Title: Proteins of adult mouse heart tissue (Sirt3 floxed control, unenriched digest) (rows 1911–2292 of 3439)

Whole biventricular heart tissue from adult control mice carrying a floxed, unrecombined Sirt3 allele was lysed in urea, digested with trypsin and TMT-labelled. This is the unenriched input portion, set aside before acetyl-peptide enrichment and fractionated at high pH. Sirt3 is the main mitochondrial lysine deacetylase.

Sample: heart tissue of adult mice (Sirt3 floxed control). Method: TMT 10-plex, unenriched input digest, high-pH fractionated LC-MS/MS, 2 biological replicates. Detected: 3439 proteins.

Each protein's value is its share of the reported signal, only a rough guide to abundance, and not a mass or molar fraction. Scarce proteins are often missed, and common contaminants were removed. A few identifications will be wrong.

Tpr: 52 ppm; Acot9: 51 ppm; Ghitm: 51 ppm; Spcs2: 51 ppm; Tmem205: 51 ppm; Tmed4: 51 ppm; Crkl: 51 ppm; Rpn2: 51 ppm; Hopx: 51 ppm; Cbx1: 51 ppm; Pars2: 50 ppm; Thrap3: 50 ppm; Kank3: 50 ppm; Sept11: 50 ppm; Sspn: 50 ppm; Ybx3/Ybx1: 50 ppm; Coasy: 50 ppm.
Denr: 50 ppm; Ap1g1: 50 ppm; Ndufaf5: 50 ppm; Slc25a51: 50 ppm; Cox7b: 50 ppm; Slc25a46: 50 ppm; Xpo1: 50 ppm; Pyurf: 50 ppm; Txndc12: 50 ppm; Map2k2: 50 ppm; Mars2: 50 ppm; Akt1/Akt2: 50 ppm; Surf1: 49 ppm; Lyrm1: 49 ppm; Ufc1: 49 ppm; Mydgf: 49 ppm; Sarnp: 49 ppm.
Ubl4a: 49 ppm; Mrpl49: 49 ppm; Nudt9: 49 ppm; Pdlim4: 49 ppm; Mia3: 49 ppm; Ppp1r2: 49 ppm; Eif4e: 49 ppm; Prkaa1/Prkaa2: 49 ppm; Rrad: 49 ppm; Snca: 48 ppm; Rcn2: 48 ppm; Ppm1f: 48 ppm; Kcnj11: 48 ppm; Lcmt1: 48 ppm; Mrps6: 48 ppm; Agps: 48 ppm; Arih1: 48 ppm.
Dcun1d1/Dcun1d2: 48 ppm; Lamp2: 48 ppm; Ruvbl2: 48 ppm; Mtus2: 47 ppm; H2-K1: 47 ppm; Mars: 47 ppm; Gsta3: 47 ppm; Mapk1: 47 ppm; Mrpl20: 47 ppm; Safb: 47 ppm; Dusp23: 47 ppm; Usp47: 47 ppm; Tns3/Tns1: 47 ppm; Orm2: 47 ppm; Nol3: 47 ppm; Klkb1: 47 ppm; Cars2: 47 ppm.
Mrps7: 47 ppm; Afdn: 47 ppm; Inppl1: 47 ppm; Pfkfb2: 47 ppm; Fkbp1a: 47 ppm; Ptgds: 47 ppm; Gsk3b: 46 ppm; Tiprl: 46 ppm; Ucp3: 46 ppm; Smtn: 46 ppm; Gatb: 46 ppm; Slirp: 46 ppm; Pfdn5: 46 ppm; Pafah1b2: 46 ppm; Copg2: 46 ppm; Gsr: 46 ppm; Ipo7: 46 ppm.
Nudt13: 46 ppm; Prkg1/Phkb/Ccdc88c: 46 ppm; Mrpl21: 46 ppm; Rps6ka3: 46 ppm; Pxdn: 46 ppm; Cnn1: 46 ppm; Tmem223: 46 ppm; Diablo: 46 ppm; Rock2: 46 ppm; Rasip1: 46 ppm; Mrps18a: 46 ppm; Arpp19: 46 ppm; Afm: 46 ppm; Dazap1: 45 ppm; Ubl5: 45 ppm; Bicd2: 45 ppm; Mesd: 45 ppm.
Vps25: 45 ppm; Ago2: 45 ppm; Rbm24: 45 ppm; Tom1: 45 ppm; Rps28: 45 ppm; Dbnl: 45 ppm; Mob4: 45 ppm; Ppp6c: 45 ppm; Ubfd1: 45 ppm; Rcc1: 45 ppm; Gcat: 45 ppm; Rars2: 45 ppm; Zc3h15: 45 ppm; Maip1: 45 ppm; Edc4: 45 ppm; Ube2f: 45 ppm; Prkca: 45 ppm.
Cbr2: 44 ppm; Dnajc3: 44 ppm; Gm20431: 44 ppm; Gm20425: 44 ppm; Snrpd3: 44 ppm; Prrc2c: 44 ppm; Trak1: 44 ppm; Aoc3: 44 ppm; Lman2: 44 ppm; Ranbp2: 44 ppm; L3hypdh: 44 ppm; Gbp6: 43 ppm; Sec24c: 43 ppm; Chchd10: 43 ppm; Fau: 43 ppm; Srrm1: 43 ppm; Mrpl53: 43 ppm.
Usp24: 43 ppm; Dynlrb1: 43 ppm; Tmed2: 43 ppm; Snx12: 43 ppm; Khk: 43 ppm; Rexo2: 43 ppm; Mat2b: 43 ppm; Abhd10: 43 ppm; Gtf2i: 43 ppm; Lztfl1: 42 ppm; Sra1/Lmna: 42 ppm; Mrc1: 42 ppm; Fxr2: 42 ppm; Mbnl2: 42 ppm; Wdr37: 42 ppm; Snrpg: 42 ppm; Aqp1: 42 ppm.
Add3: 42 ppm; Rcsd1: 42 ppm; Acta1: 42 ppm; Nup98: 42 ppm; Coro1a: 42 ppm; Arl1: 42 ppm; Ctsc: 42 ppm; Gclm: 42 ppm; Lsm4: 42 ppm; Txndc5: 42 ppm; Mrps11: 42 ppm; Ppip5k2: 41 ppm; Scrn2: 41 ppm; Pfkfb1: 41 ppm; Rad23a: 41 ppm; Vps4b/Vps4a: 41 ppm; Zmpste24: 41 ppm.
Ehbp1l1: 41 ppm; Smc1a: 41 ppm; Top1: 41 ppm; Ccdc124: 41 ppm; Eif5b: 41 ppm; Sdcbp: 41 ppm; Nucks1: 41 ppm; Saraf: 41 ppm; Rbm14: 41 ppm; Ctsa: 41 ppm; Mrpl17: 40 ppm; Mgst1: 40 ppm; Coq4: 40 ppm; Tomm40l: 40 ppm; Ythdf3: 40 ppm; Gpsm1: 40 ppm; Cgnl1/Gja1: 40 ppm.
Eif1: 40 ppm; Fam210a: 40 ppm; Exoc8: 40 ppm; Pcp4l1: 40 ppm; Cotl1: 40 ppm; Tkfc: 40 ppm; Sf3b3: 40 ppm; Akap6: 40 ppm; Abhd16a: 40 ppm; Mrpl14: 40 ppm; Eftud2: 40 ppm; Uchl5: 40 ppm; Lsm6: 40 ppm; Fetub: 40 ppm; Cds2: 40 ppm; Magohb: 39 ppm; Marcks: 39 ppm.
Ndufaf7: 39 ppm; Ppme1: 39 ppm; Apoc3: 39 ppm; S100a4: 39 ppm; Pip4k2c: 39 ppm; Klc1: 39 ppm; Ctps1: 39 ppm; Dpt: 39 ppm; Ccdc25: 39 ppm; Emc2: 39 ppm; Sf3a3: 39 ppm; Nub1: 39 ppm; Fdps: 39 ppm; Fmo1: 39 ppm; Fastkd2: 39 ppm; Hsd17b11: 39 ppm; Cdk5: 39 ppm.
Slc35a4: 39 ppm; Arf6: 39 ppm; Cnbp: 39 ppm; Phospho1: 38 ppm; Mrpl47: 38 ppm; Tsn: 38 ppm; Sec13: 38 ppm; Clint1: 38 ppm; Cst3: 38 ppm; Fgf1: 38 ppm; Srsf7: 38 ppm; Dnm3: 38 ppm; Dnajb6: 38 ppm; Ly6c1: 38 ppm; Pex19: 38 ppm; Tmco1: 38 ppm; Fmod: 38 ppm.
Dtymk: 38 ppm; Vps26b: 38 ppm; Mrpl27: 38 ppm; Ruvbl1: 38 ppm; Galk1: 37 ppm; Lrp1: 37 ppm; Nars2: 37 ppm; Dek: 37 ppm; Cox14: 37 ppm; G3bp1: 37 ppm; Drg1: 37 ppm; Ube2d3: 37 ppm; Coa6: 37 ppm; Anpep: 37 ppm; Ftl1: 37 ppm; Ubac1: 37 ppm; Myl12a: 37 ppm.
Vps4a: 37 ppm; Ube2g1: 37 ppm; Dnm1: 36 ppm; Nt5dc3: 36 ppm; Numa1: 36 ppm; Usp7: 36 ppm; Popdc2: 36 ppm; Actr1b: 36 ppm; Nckap1: 36 ppm; Srp72: 36 ppm; Plod1: 36 ppm; Lypla2: 36 ppm; Prpf8: 36 ppm; Mkrn2: 36 ppm; Pin1: 36 ppm; Mrpl50: 36 ppm; Rab3ip: 36 ppm.
Bag1: 36 ppm; Kng2: 36 ppm; Csrp2: 36 ppm; Prnp: 36 ppm; Sdhaf2: 35 ppm; Lsm8: 35 ppm; Surf4: 35 ppm; Smap2: 35 ppm; Bclaf1: 35 ppm; Snrpa1: 35 ppm; Rheb: 35 ppm; Stk24: 35 ppm; Pacs1: 35 ppm; Capg: 35 ppm; Gm10093: 35 ppm; Cdnf: 35 ppm; Septin4: 35 ppm.
Sec62: 35 ppm; Pgrmc1/Pgrmc2: 35 ppm; Hdgfl3: 35 ppm; Eif3m: 35 ppm; Ptrh2: 35 ppm; Cars1: 35 ppm; Ap3d1: 35 ppm; mt-Nd2: 35 ppm; Hnrnpul1: 35 ppm; Map2k3: 35 ppm; Dpy30: 35 ppm; Tatdn1: 35 ppm; Ctsz: 35 ppm; Rbm3: 34 ppm; Zfand1: 34 ppm; Emc7: 34 ppm; Ubxn1: 34 ppm.
Isyna1: 34 ppm; Aprt: 34 ppm; Ostf1: 34 ppm; Cpped1: 34 ppm; Nudt12: 34 ppm; Steap4: 34 ppm; Sntb1: 34 ppm; Psmg1: 34 ppm; Slc39a7: 34 ppm; Fbl: 34 ppm; Smarca4: 34 ppm; Ears2: 34 ppm; Ap2s1: 34 ppm; Sec23ip: 34 ppm; Vasp: 34 ppm; Rfk: 33 ppm; Myh15: 33 ppm.
Cr1l: 33 ppm; Hnrnpa0: 33 ppm; Get4: 33 ppm; Rab3gap2: 33 ppm; Acss2: 33 ppm; Rftn1: 33 ppm; Raph1: 33 ppm; Pdlim7: 33 ppm; Plxnb2: 33 ppm; Hebp1: 33 ppm; Etl4: 33 ppm; Ppil1: 33 ppm; Nudt6: 33 ppm; Golga2: 33 ppm; Mt1: 33 ppm; Naalad2: 33 ppm; Phkg1: 33 ppm.
Optn: 33 ppm; Api5: 33 ppm; Tars3: 33 ppm; Copz1: 33 ppm; Chmp2a: 33 ppm; Acbd3: 33 ppm; Icam1: 33 ppm; Bub3: 32 ppm; Rab8a: 32 ppm; Rhoc: 32 ppm; Mfn2: 32 ppm; Fam234a: 32 ppm; Abcf2: 32 ppm; Trio/Dsc2: 32 ppm; H2az1: 32 ppm; Efr3a: 32 ppm; Fbln5: 32 ppm.
Ptcd2: 32 ppm; Smarcc2: 32 ppm; Mcam: 32 ppm; Cops8: 32 ppm; Col3a1: 32 ppm; Hspb3: 32 ppm; Hspb2: 32 ppm; Vta1: 32 ppm; Impdh2: 32 ppm; Timm17b: 32 ppm; Cnpy2: 32 ppm; Cox15: 32 ppm; Rabggta: 31 ppm; Lipt1: 31 ppm; Osbpl1a: 31 ppm; Hsdl1: 31 ppm; Ttc1: 31 ppm.
Yap1: 31 ppm; Arfgef2: 31 ppm; Arpc5: 31 ppm; Gng12: 31 ppm; Mrps16: 31 ppm; Epb42: 31 ppm; Pon3: 31 ppm; Ube2i: 31 ppm.